== Zymomonas mobilis ZMO1670 Uncharacterized protein ==

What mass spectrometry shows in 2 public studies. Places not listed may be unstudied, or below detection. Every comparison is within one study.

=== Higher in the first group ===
aerobic vs anaerobic growth, rich medium, growth phase — Zymomonas mobilis ZM4 cells grown in rich medium with glucose — quantified only in RMG aerobic growth (n=3)
aerobic vs anaerobic growth, rich medium, stationary phase — Zymomonas mobilis ZM4 cells grown in rich medium with glucose — quantified only in RMG aerobic stationary (n=3)

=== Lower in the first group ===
25% hydrolysate vs minimal medium — Zymomonas mobilis ZM4 cultures grown anaerobically — 2.3-fold (n=3)
50% hydrolysate vs minimal medium — Zymomonas mobilis ZM4 cultures grown anaerobically — 3.5-fold (n=3)
100% hydrolysate vs minimal medium — Zymomonas mobilis ZM4 cultures grown anaerobically — 2.6-fold (n=3)